Dmel\CG1513 Oxysterol-binding protein in Drosophila melanogaster

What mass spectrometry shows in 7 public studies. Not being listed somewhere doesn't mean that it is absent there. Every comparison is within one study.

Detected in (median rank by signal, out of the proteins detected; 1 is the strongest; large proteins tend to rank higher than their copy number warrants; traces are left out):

  head	rank 2100 of 5100 (2 studies, 1900 to 2200)
  whole body	rank 2400 of 4300 (2 studies, 1100 to 3600)
  prepupa	rank 3000 of 6900 (1 study)
  larva	rank 3000 of 5100 (2 studies, 2800 to 3200)

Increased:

  indirect flight muscles of adult Drosophila melanogaster; salm knockdown vs wild type: 1.5x (n=2)

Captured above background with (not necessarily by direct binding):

  streptavidin pull-downs of biotinylated proteins from Drosophila S2 cells; dSTING-MiniTurbo pull-down vs EGFP control: 3.2x (n=6)